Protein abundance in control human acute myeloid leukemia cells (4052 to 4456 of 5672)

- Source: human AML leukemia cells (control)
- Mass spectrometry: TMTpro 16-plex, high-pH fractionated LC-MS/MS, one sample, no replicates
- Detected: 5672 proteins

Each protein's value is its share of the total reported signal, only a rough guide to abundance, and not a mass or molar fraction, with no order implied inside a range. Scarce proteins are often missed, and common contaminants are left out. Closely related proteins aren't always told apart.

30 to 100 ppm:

| Gene or accession | Accession |
| --- | --- |
| A0A0A1HAV9 | A0A0A1HAV9 |
| A0A140VJK7 | A0A140VJK7 |
| A0A384MDT9 | A0A384MDT9 |
| A0A4D5RBK2 | A0A4D5RBK2 |
| A8K0I1 | A8K0I1 |
| A8K3J5 | A8K3J5 |
| A8K4N2 | A8K4N2 |
| A8K5P5 | A8K5P5 |
| A8KAM7 | A8KAM7 |
| A8KAN5 | A8KAN5 |
| AAGAB | Q6PD74 |
| ABI1 | Q8IZP0 |
| ABT1 | A0A024R029 |
| ACBD5 | A0A7I2V2Y9 |
| ACTR5 | Q9H9F9 |
| ACYP1 | G3V2U7 |
| ADA2 | Q9NZK5 |
| ADD2 | Q05DK5 |
| ADI1 | Q9BV57 |
| ADIPOR1 | C9J0W7 |
| AKAP11 | Q9UKA4 |
| ALAS1 | P13196 |
| ALKBH5 | Q6P6C2 |
| ALKBH6 | Q3KRA9 |
| APIP | Q96GX9 |
| APOL2 | Q9BQE5 |
| ARHGEF40 | A0A2X0SFG4 |
| ARID4B | Q4LE39 |
| ASF1A | Q9Y294 |
| ATP5MG | O75964 |
| ATPAF1 | H0YEW4 |
| ATPAF2 | Q8N5M1 |
| AVEN | Q9NQS1 |
| B2R4C9 | B2R4C9 |
| B2R6F9 | B2R6F9 |
| B2R921 | B2R921 |
| B2RBS8 | B2RBS8 |
| B2RD30 | B2RD30 |
| B3KMG8 | B3KMG8 |
| B3KNK4 | B3KNK4 |
| B3KP83 | B3KP83 |
| B3KUP0 | B3KUP0 |
| B3KXK2 | B3KXK2 |
| B3KXN9 | B3KXN9 |
| B4DF70 | B4DF70 |
| B4DG60 | B4DG60 |
| B4DHD2 | B4DHD2 |
| B4DI15 | B4DI15 |
| B4DMG1 | B4DMG1 |
| B4DPS3 | B4DPS3 |
| B4DS66 | B4DS66 |
| B4DTX4 | B4DTX4 |
| B4DW52 | B4DW52 |
| B4DXM7 | B4DXM7 |
| B4DY48 | B4DY48 |
| B4E1P2 | B4E1P2 |
| B7Z7Q7 | B7Z7Q7 |
| BCL10 | A0A087WWW9 |
| BCL7B | F2Z3H6 |
| BDH1 | Q02338 |
| BNIP1 | Q12981 |
| BNIP2 | J3KN59 |
| BOLA3 | Q53S33 |
| BPHL | Q86WA6 |
| BPNT2 | Q9NX62 |
| BRD7 | Q9NPI1 |
| BRI3BP | Q8WY22 |
| BRPF1 | A0A804HIN1 |
| BUB1 | O43683 |
| C10orf4 | D3DR40 |
| C10orf54 | Q2TA85 |
| C18orf32 | Q8TCD1 |
| C8orf36 | A0A024R9J6 |
| C9orf32 | A0A024R8E4 |
| C9orf72 | A0A2R8Y5K2 |
| CAAP1 | Q9H8G2 |
| CAMK2D | E9PBG7 |
| CASP3 | P42574 |
| CASP4 | P49662 |
| CASP6 | P55212 |
| CCBL1 | A8K563 |
| CCDC167 | Q9P0B6 |
| CCDC50 | Q8IVM0 |
| CCDC9 | Q9Y3X0 |
| CCNB1 | P14635 |
| CD46 | P15529 |
| CENPO | Q9BU64 |
| CENPX | A8MT69 |
| CHEK1 | O14757 |
| CHMP1B | Q7LBR1 |
| CHMP4A | Q9BY43 |
| CHRAC1 | Q9NRG0 |
| CHTF18 | Q8WVB6 |
| CHTOP | X6R700 |
| CIC | Q96RK0 |
| CIZ1 | F5H2X7 |
| CKS2 | P33552 |
| CLCC1 | Q96S66 |
| CLEC4M | D6W656 |
| CMBL | Q96DG6 |
| CMC1 | Q7Z7K0 |
| CNOT11 | Q9UKZ1 |
| COMMD8 | Q9NX08 |
| CRTC2 | Q53ET0 |
| CRYBG3 | Q68DQ2 |
| CSNK1G1 | A0A0U1RQY7 |
| CUEDC2 | Q9H467 |
| CUTC | Q9NTM9 |
| CYTH1 | K7ENQ8 |
| DAB2 | P98082 |
| DCUN1D5 | A0A024R3A2 |
| DDX19B | Q9UMR2 |
| DENND4B | O75064 |
| DENND4C | Q5VZ89 |
| DHRS1 | Q96LJ7 |
| DHRS7B | A0A0C4DGQ8 |
| DHX57 | Q6P158 |
| DIABLO | A0A0S2Z5U7 |
| DIPK2A | Q8NDZ4 |
| DKFZp434F152 | Q659F8 |
| DLG1 | A0A590UJS9 |
| DLX6 | P56179 |
| DNAAF2 | Q9NVR5 |
| DNMBP | Q6XZF7 |
| DNPH1 | O43598 |
| DYNLL2 | Q96FJ2 |
| E5KSX8 | E5KSX8 |
| ECD | O95905 |
| EEF2K | O00418 |
| EFL1 | Q7Z2Z2 |
| EHMT1 | A0A1B0GV09 |
| EIF1AX | P47813 |
| ELP6 | Q0PNE2 |
| EMP3 | P54852 |
| ERCC1 | P07992 |
| ERGIC3 | H0Y5K5 |
| EXOSC1 | Q9Y3B2 |
| FAM54B | A0A0S2Z5H6 |
| FAM91A1 | Q658Y4 |
| FBXL12 | Q9NXK8 |
| FBXO38 | Q6PIJ6 |
| FBXO6 | Q9NRD1 |
| FDX1 | P10109 |
| FN1 | A0A024R462 |
| FOXP2 | A0A0U1RQR8 |
| FRY | A0A2R8Y5V8 |
| FTH1 | G3V1D1 |
| GAA | A0A024R8Q1 |
| GDAP2 | Q9NXN4 |
| GGT1 | E7ET76 |
| GINS2 | Q9Y248 |
| GIPC1 | O14908 |
| GM2A | P17900 |
| GNB3 | F5H100 |
| GOLGA7 | A0A8I5KQW6 |
| GPCPD1 | Q9NPB8 |
| GRK6 | F8W9W2 |
| GTF2H2 | Q13888 |
| GTPBP6 | O43824 |
| H1-10 | Q92522 |
| H1-3 | P16402 |
| H3-7 | Q5TEC6 |
| H3C1 | P68431 |
| hCG_2027080 | A0A024R6Z6 |
| HDAC9 | B7Z3P7 |
| HDHD2 | Q9H0R4 |
| HEL-S-20 | V9HWB2 |
| HERC1 | A0A024R5W0 |
| hfzo1 | Q4AEJ3 |
| HLA-A | P04439 |
| HLA-DRA | P01903 |
| HMGXB4 | Q2M3X1 |
| HOXA10 | P31260 |
| HPS5 | Q9UPZ3 |
| HSDL1 | Q3SXM5 |
| HSPC142 | A0A024R7L2 |
| IBTK | B7ZLE0 |
| IMP3 | Q9NV31 |
| IMPACT | A0A024RC24 |
| INPP5B | P32019 |
| IRF3 | M0R205 |
| ITPK1 | A0A024R6H3 |
| JUND | P17535 |
| KANSL3 | A0A590UJ53 |
| KCMF1 | Q9P0J7 |
| KDM4B | A0A0C4DFL8 |
| KIF13B | Q9NQT8 |
| KPNA6 | O60684 |
| L27a | Q9BQQ5 |
| LAMTOR5 | R4GMU8 |
| LOC93343 | A0A024R7L6 |
| LRRC14 | Q15048 |
| LSM6 | P62312 |
| LSM8 | O95777 |
| LYRM7 | Q5U5X0 |
| MAGED2 | Q5H909 |
| MAGT1 | A0A8I5KYH1 |
| MAML1 | Q92585 |
| MAN1B1 | A0A291FGE6 |
| MAP2K3 | P46734 |
| MAPKAP1 | Q9BPZ7 |
| MAU2 | Q9Y6X3 |
| MCEE | Q96PE7 |
| MEAF6 | Q9HAF1 |
| MED13L | A0A3B3IRX3 |
| MEN1 | A0A024R570 |
| METTL15 | A6NJ78 |
| MGAT4B | Q9UQ53 |
| MGLL | Q99685 |
| MIB1 | Q86YT6 |
| MLST8 | Q9BVC4 |
| MMTAG2 | Q9BU76 |
| MNT | Q99583 |
| MOB3A | Q96BX8 |
| MOCS2 | O96007 |
| MPDU1 | J3KT75 |
| MRPL23 | A0A024RCB2 |
| MRPL38 | Q96DV4 |
| MRPL42 | A0A024RBG3 |
| MRPL55 | Q7Z7F7 |
| MSL1 | Q68DK7 |
| MSRA | Q9UJ68 |
| MTA3 | E9PCS8 |
| MTHFR | A0A286YFD0 |
| MTHFS | P49914 |
| MTSS2 | Q765P7 |
| MYL6B | P14649 |
| MYO5A | F8WE88 |
| NAPRT | Q6XQN6 |
| NAT11 | A0A024R5C6 |
| NBEAL1 | A0A804HJ72 |
| NBEAL2 | A0A494C1V1 |
| NCALD | P61601 |
| NDUFB4 | O95168 |
| NDUFB5 | O43674 |
| NEDD8 | Q15843 |
| NEU1 | Q5JQI0 |
| NF2 | A0A024R1J8 |
| NFKB2 | Q00653 |
| NFKBIE | A0A024RD24 |
| NHEJ1 | Q9H9Q4 |
| NIP7 | Q9Y221 |
| NKAP | A0A494C050 |
| NLRP3 | Q96P20 |
| NME7 | Q9Y5B8 |
| NRAS | P01111 |
| NTHL1 | P78549 |
| NUDCD2 | Q8WVJ2 |
| NUDT19 | A8MXV4 |
| NUDT7 | H3BRQ8 |
| NUMB | P49757 |
| NUP35 | Q8NFH5 |
| NUSAP1 | Q9BXS6 |
| OMA1 | Q96E52 |
| OPLAH | O14841 |
| OSBPL3 | Q9H4L5 |
| OSGEPL1 | Q9H4B0 |
| OSTM1 | Q86WC4 |
| OTULIN | Q96BN8 |
| PACSIN3 | A0A0C4DGG1 |
| PAK4 | A0A024R0J1 |
| PAN2 | Q504Q3 |
| PAPD5 | G4U4J3 |
| PAPOLG | Q9BWT3 |
| PARL | A0A1W2PS40 |
| PBX2 | P40425 |
| PDF | Q9HBH1 |
| PDXP | A0A024R1I3 |
| PEA15 | Q15121 |
| PEX3 | P56589 |
| PGD | P52209 |
| PHC3 | Q8NDX5 |
| PHF11 | H0Y4X7 |
| PICALM | H0YEH1 |
| PIGG | E7EM50 |
| PIR | A0A024RBX6 |
| PITHD1 | Q9GZP4 |
| PLCG1 | P19174 |
| PMM1 | A0A024R1U5 |
| PNPLA2 | G4WMG7 |
| POLE2 | P56282 |
| POLM | Q9NP87 |
| POLR2D | O15514 |
| POLR3D | P05423 |
| POP5 | Q969H6 |
| POP7 | O75817 |
| PPIH | C9JQD4 |
| PPOX | P50336 |
| PPP1R21 | Q6ZMI0 |
| PPP4R1 | Q8TF05 |
| PRG1 | A0A024QZL1 |
| PRKACA | A0A024R7J0 |
| PRRC2B | Q5JSZ5 |
| PRTN3 | U3KPS2 |
| PSMB9 | A2ACR1 |
| PSMD10 | B1AJY7 |
| PXN | F5GZ78 |
| PYROXD1 | Q8WU10 |
| Q2TSD3 | Q2TSD3 |
| Q53FP0 | Q53FP0 |
| Q59GX2 | Q59GX2 |
| Q5JC44 | Q5JC44 |
| Q7LD69 | Q7LD69 |
| Q8NAN7 | Q8NAN7 |
| Q9H8R6 | Q9H8R6 |
| Q9NX12 | Q9NX12 |
| RAB1B | Q6FIG4 |
| RAB4B | P61018 |
| RASGRP2 | Q7LDG7 |
| RBM23 | A0A0S2Z5I1 |
| RFXAP | O00287 |
| RHEB | Q6NZ61 |
| RING1 | Q06587 |
| RINL | Q6ZS11 |
| RIPK2 | A0A0S2Z4Z8 |
| RMDN2 | Q96LZ7 |
| RNASEN | A0A024RE13 |
| RNPC3 | Q96LT9 |
| RPA3 | B5MC59 |
| RPP25L | Q8N5L8 |
| RPS6KA4 | O75676 |
| RSBN1L | Q6PCB5 |
| RXRA | A0A5F9ZHH6 |
| SAMD1 | Q6SPF0 |
| SAP30 | O75446 |
| SAP30BP | A0A024R8R0 |
| SBF1 | A0A8I5KU87 |
| SCAMP2 | O15127 |
| SDF2 | Q6IBU4 |
| SEMA4C | Q9C0C4 |
| SGF29 | Q96ES7 |
| SHC1 | P29353 |
| SLC1A4 | P43007 |
| SLC22A15 | A0A0S2Z5M4 |
| SLC25A10 | A0A0S2Z3G3 |
| SLC27A1 | Q6PCB7 |
| SMAD4 | K7EIU8 |
| SMYD5 | Q6GMV2 |
| SNF8 | Q96H20 |
| SNRNP48 | Q6IEG0 |
| SPDL1 | Q96EA4 |
| SPG11 | C4B7M4 |
| SPOP | O43791 |
| SRFBP1 | Q8NEF9 |
| SRPK2 | A0A024R704 |
| SRSF7 | Q16629 |
| STEEP1 | Q9H5V9 |
| STK17B | Q6FG83 |
| STK38L | Q9Y2H1 |
| SUMO1 | A0A024R3Z2 |
| SURF4 | O15260 |
| SUV39H1 | O43463 |
| TADA2B | Q86TJ2 |
| TAF1C | Q15572 |
| TATDN3 | Q17R31 |
| TBC1D22A | A0A0A0MRY0 |
| TBPL1 | P62380 |
| TEC | P42680 |
| TIMM22 | Q9Y584 |
| TMEM131 | Q92545 |
| TMEM165 | Q9HC07 |
| TMEM97 | Q5BJF2 |
| TMX4 | Q9H1E5 |
| TOE1 | Q96GM8 |
| TOM1 | O60784 |
| TOMM5 | F8W8Z9 |
| TOP3A | Q13472 |
| TSC1 | A0A2R8Y5N2 |
| TSC22D4 | Q9Y3Q8 |
| TSKS | Q9UJT2 |
| TTC39C | Q8N584 |
| TTC5 | Q8N0Z6 |
| TUBB8 | Q3ZCM7 |
| TUBE1 | S4R3K3 |
| TUT1 | F5H0R1 |
| TYK2 | E9PM19 |
| TYW1 | Q9NV66 |
| UBADC1 | A0A024R8I2 |
| UBXN6 | Q9BZV1 |
| UEVLD | Q8IX04 |
| UNC84A | A7MCZ7 |
| UPF3B | Q9BZI7 |
| USP22 | Q9UPT9 |
| USP32 | Q8NFA0 |
| VAV3 | Q9UKW4 |
| VPS13A | Q96RL7 |
| VPS26B | A0A024R3L9 |
| VPS8 | Q8N3P4 |
| WASH | A9QQ22 |
| WASHC3 | F5GZ97 |
| WBP2 | A0A024R8L1 |
| WRAP53 | Q9BUR4 |
| YDJC | A8MPS7 |
| YEATS2 | Q9ULM3 |
| YPEL5 | P62699 |
| ZADH2 | Q4G1C4 |
| ZBTB10 | Q96DT7 |
| ZBTB40 | Q1RMZ5 |
| ZDHHC5 | Q9C0B5 |
| ZFX | P17010 |
| ZNF106 | Q9H2Y7 |
| ZNF24 | P17028 |
| ZNF384 | D3DUR9 |
| ZNF414 | Q96IQ9 |
| ZNHIT3 | A0A024R0X8 |